TGGT1_228150 (Uncharacterized protein), Toxoplasma gondii [S7UXP4]

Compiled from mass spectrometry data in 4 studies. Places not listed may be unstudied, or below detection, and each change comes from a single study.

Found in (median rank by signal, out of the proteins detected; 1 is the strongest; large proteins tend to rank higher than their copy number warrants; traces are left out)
tachyzoites	rank 1100 of 4800 (2 studies, 960 to 1200)
cultured cells	rank 1400 of 2600 (1 study)

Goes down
iron depletion (deferoxamine) vs control, in Toxoplasma gondii GT1 tachyzoites purified from infected human foreskin fibroblast cultures: 1.6-fold (n=3)

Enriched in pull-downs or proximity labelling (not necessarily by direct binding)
TgTEP-TurboID vs wild type, 30 min biotin, in streptavidin pull-downs of biotinylated proteins from Toxoplasma gondii RH tachyzoites: quantified only in TgTEP-TurboID 30 min (n=3)